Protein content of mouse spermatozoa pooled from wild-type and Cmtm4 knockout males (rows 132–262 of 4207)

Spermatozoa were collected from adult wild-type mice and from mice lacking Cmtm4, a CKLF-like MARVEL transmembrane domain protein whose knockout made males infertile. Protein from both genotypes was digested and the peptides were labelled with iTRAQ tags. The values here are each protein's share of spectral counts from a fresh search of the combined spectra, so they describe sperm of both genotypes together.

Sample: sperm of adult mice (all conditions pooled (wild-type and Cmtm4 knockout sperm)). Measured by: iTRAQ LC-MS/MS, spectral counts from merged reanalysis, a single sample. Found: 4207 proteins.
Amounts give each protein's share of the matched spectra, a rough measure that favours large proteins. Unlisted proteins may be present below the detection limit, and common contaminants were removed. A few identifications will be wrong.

Unconventional myosin-Ib (Myo1b): 1200 ppm; Glycerol kinase 2 (Gk2): 1200 ppm; Leucine rich repeat containing 37A (Lrrc37a): 1200 ppm; Golgi-associated RAB2B interactor protein 3 (Garin3): 1200 ppm; Actin, aortic smooth muscle (Acta2): 1200 ppm; Calicin (Ccin): 1200 ppm; Prelamin-A/C (Lmna): 1200 ppm; Adenylate kinase isoenzyme 1 (Ak1): 1200 ppm; Fructose-1,6-bisphosphatase 1 (Fbp1): 1200 ppm; Ciliary microtubule inner protein 2A (Cimip2a): 1200 ppm; Lactadherin (Mfge8): 1200 ppm; Valine--tRNA ligase (Vars1): 1200 ppm; Ras-related protein Rab-2A (Rab2a): 1200 ppm; cAMP-dependent protein kinase type II-alpha regulatory subunit (Prkar2a): 1200 ppm; T-complex protein 1 subunit eta (Cct7): 1200 ppm; Succinate dehydrogenase [ubiquinone] iron-sulfur subunit, mitochondrial (Sdhb): 1100 ppm; UbiE1 (Tmt1a): 1100 ppm; Triokinase/FMN cyclase (Tkfc): 1100 ppm; Acetyl-CoA acetyltransferase, mitochondrial (Acat1): 1100 ppm; Histone H4 (H4c1): 1100 ppm; Fructose-bisphosphate aldolase A (Aldoa): 1100 ppm; Serine/threonine-protein phosphatase PP1-gamma catalytic subunit (Ppp1cc): 1100 ppm; L-amino-acid oxidase (Il4i1): 1100 ppm.
NADP-dependent malic enzyme (Me1): 1100 ppm; 26S proteasome non-ATPase regulatory subunit 2 (Psmd2): 1100 ppm; Non-selective voltage-gated ion channel VDAC3 (Vdac3): 1100 ppm; Non-selective voltage-gated ion channel VDAC1 (Vdac1): 1100 ppm; Epididymis-specific alpha-mannosidase (Man2b2): 1100 ppm; Elongation factor 2 (Eef2): 1100 ppm; Cullin-associated NEDD8-dissociated protein 1 (Cand1): 1100 ppm; 3-ketoacyl-CoA thiolase, mitochondrial (Acaa2): 1100 ppm; Golgi apparatus protein 1 (Glg1): 1100 ppm; Vesicular integral-membrane protein VIP36 (Lman2): 1100 ppm; Sperm acrosome membrane-associated protein 1 (Spaca1): 1100 ppm; Sperm equatorial segment protein 1 (Spesp1): 1100 ppm; Leucine rich repeat containing 37 (Lrrc37): 1100 ppm; Myoferlin (Myof): 1100 ppm; Izumo sperm-egg fusion protein 1 (Izumo1): 1100 ppm; 14-3-3 protein zeta/delta (Ywhaz): 1000 ppm; Isoaspartyl peptidase/L-asparaginase (Asrgl1): 1000 ppm; Clusterin (Clu): 1000 ppm; Carboxylesterase 1D (Ces1d): 1000 ppm; Plastin-2 (Lcp1): 1000 ppm; Reticulocalbin-1 (Rcn1): 1000 ppm; Mitochondria-eating protein (Spata18): 1000 ppm; Saccharopine dehydrogenase-like oxidoreductase (Sccpdh): 1000 ppm.
ATP-citrate synthase (Acly): 1000 ppm; Dolichyl-diphosphooligosaccharide--protein glycosyltransferase subunit 2 (Rpn2): 1000 ppm; Cysteine-rich secretory protein 1 (Crisp1): 1000 ppm; Endoplasmic reticulum resident protein 44 (Erp44): 1000 ppm; Mannosyl-oligosaccharide 1,2-alpha-mannosidase IA (Man1a1): 1000 ppm; Peroxiredoxin-1 (Prdx1): 1000 ppm; Spectrin alpha chain, non-erythrocytic 1 (Sptan1): 1000 ppm; Pyridoxal-dependent decarboxylase domain-containing protein 1 (Pdxdc1): 1000 ppm; Amino acid transporter heavy chain SLC3A2 (Slc3a2): 1000 ppm; Nucleobindin-2 (Nucb2): 1000 ppm; Sodium/potassium-transporting ATPase subunit alpha-1 (Atp1a1): 990 ppm; Actin-like 11 (Actl11): 990 ppm; Annexin A1 (Anxa1): 980 ppm; Glutathione S-transferase Mu 1 (Gstm1): 970 ppm; Keratin, type I cytoskeletal 19 (Krt19): 970 ppm; Solute carrier family 25 member 3 (Slc25a3): 970 ppm; Protein MENT (Ment): 960 ppm; Cytochrome c oxidase subunit 2 (Mtco2): 950 ppm; Cytochrome c, testis-specific (Cyct): 950 ppm; Calmodulin-1 (Calm1): 950 ppm; Dynein axonemal heavy chain 7 (Dnah7c): 950 ppm; EF-hand calcium-binding domain-containing protein 6 (Efcab6): 950 ppm; Heat shock protein HSP 90-alpha (Hsp90aa1): 940 ppm.
Alpha-N-acetylglucosaminidase (Naglu): 940 ppm; Dipeptidase 3 (Dpep3): 930 ppm; Sulfite oxidase, mitochondrial (Suox): 930 ppm; Oxaloacetate tautomerase Fahd2a, mitochondrial (Fahd2a): 920 ppm; Membrane-associated progesterone receptor component 1 (Pgrmc1): 910 ppm; ADP/ATP translocase 1 (Slc25a4): 910 ppm; DnaJ homolog subfamily C member 3 (Dnajc3): 900 ppm; 14-3-3 protein epsilon (Ywhae): 900 ppm; Acid ceramidase (Asah1): 900 ppm; Pyruvate dehydrogenase E1 component subunit alpha, somatic form, mitochondrial (Pdha1): 900 ppm; Hexokinase-2 (Hk2): 900 ppm; Serine hydroxymethyltransferase, mitochondrial (Shmt2): 900 ppm; Glucose-6-phosphate 1-dehydrogenase X (G6pdx): 900 ppm; Dynein axonemal heavy chain 3 (Dnah3): 900 ppm; Transmembrane 9 superfamily member 2 (Tm9sf2): 900 ppm; Prominin-2 (Prom2): 890 ppm; Coatomer subunit alpha (Copa): 880 ppm; T-complex protein 1 subunit zeta (Cct6a): 880 ppm; Phospholipase B1, membrane-associated (Plb1): 880 ppm; Plastin-3 (Pls3): 880 ppm; Glutamate dehydrogenase 1, mitochondrial (Glud1): 880 ppm; Ciliary microtubule associated protein 1A (Cimap1a): 880 ppm; Bifunctional glutamate/proline--tRNA ligase (Eprs1): 880 ppm.
IQ domain-containing protein N (Iqcn): 870 ppm; Mesencephalic astrocyte-derived neurotrophic factor (Manf): 870 ppm; ATP synthase peripheral stalk subunit OSCP, mitochondrial (Atp5po): 860 ppm; Dolichyl-diphosphooligosaccharide--protein glycosyltransferase 48 kDa subunit (Ddost): 850 ppm; Carnitine O-palmitoyltransferase 2, mitochondrial (Cpt2): 850 ppm; Nucleobindin-1 (Nucb1): 850 ppm; Cilia- and flagella-associated protein 52 (Cfap52): 850 ppm; Prohibitin 1 (Phb1): 850 ppm; Keratin, type I cytoskeletal 18 (Krt18): 850 ppm; Stabilizer of axonemal microtubules 1 (Saxo1): 840 ppm; Annexin A13 (Anxa13): 840 ppm; L-lactate dehydrogenase A chain (Ldha): 840 ppm; Prohibitin-2 (Phb2): 830 ppm; Monofunctional C1-tetrahydrofolate synthase, mitochondrial (Mthfd1l): 830 ppm; Pyruvate dehydrogenase protein X component, mitochondrial (Pdhx): 820 ppm; Tektin-like protein 1 (Tektl1): 820 ppm; Elongation factor 1-gamma (Eef1g): 820 ppm; Cytochrome c oxidase subunit 5B, mitochondrial (Cox5b): 820 ppm; Ras-related protein Rab-1A (Rab1a): 810 ppm; Mitochondrial carrier homolog 2 (Mtch2): 810 ppm; Cytochrome c oxidase subunit 5A, mitochondrial (Cox5a): 810 ppm; Sulfide:quinone oxidoreductase, mitochondrial (Sqor): 810 ppm; Peptidyl-prolyl cis-trans isomerase A (Ppia): 810 ppm.
Isocitrate dehydrogenase [NADP], mitochondrial (Idh2): 800 ppm; EF-hand domain-containing family member C2 (Efhc2): 800 ppm; Adenylate kinase 2, mitochondrial (Ak2): 800 ppm; Glucosidase 2 subunit beta (Prkcsh): 800 ppm; glycerol kinase (Gykl1): 800 ppm; Spectrin alpha chain, erythrocytic 1 (Spta1): 800 ppm; Tryptophan--tRNA ligase, cytoplasmic (Wars1): 800 ppm; Small ribosomal subunit protein RACK1 (Rack1): 800 ppm; Staphylococcal nuclease domain-containing protein 1 (Snd1): 790 ppm; Myosin-10 (Myh10): 790 ppm; Acrosin (Acr): 790 ppm; Cytochrome b-c1 complex subunit Rieske, mitochondrial (Uqcrfs1): 790 ppm; ADP/ATP translocase 2 (Slc25a5): 780 ppm; Carbonic anhydrase 4 (Ca4): 780 ppm; NADH dehydrogenase [ubiquinone] flavoprotein 1, mitochondrial (Ndufv1): 780 ppm; Malate dehydrogenase, cytoplasmic (Mdh1): 780 ppm.